## Spop – Speckle-type POZ protein, Mus musculus

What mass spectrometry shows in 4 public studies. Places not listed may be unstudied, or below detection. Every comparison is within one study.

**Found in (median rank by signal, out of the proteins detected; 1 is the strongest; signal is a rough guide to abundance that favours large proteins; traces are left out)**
mini-oocytes	#1200 of 6000 (1 study)

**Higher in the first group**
zygotene vs leptotene spermatocytes, in sorted male germ cells from mouse testis: 1.7-fold (n=3)

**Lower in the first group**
200 nM halofuginone (5 h) vs untreated, in eIF2α S/S cells, in mouse embryonic fibroblasts with wild-type eIF2α (S/S): 1.6-fold (n=2)

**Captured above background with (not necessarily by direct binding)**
FLAG-Eif4a2 isoform 1 pull-down vs empty FLAG vector, in anti-FLAG pull-downs from Eif4a2-knockout mouse embryonic stem cells: quantified only in Eif4a2 iso1 (n=3)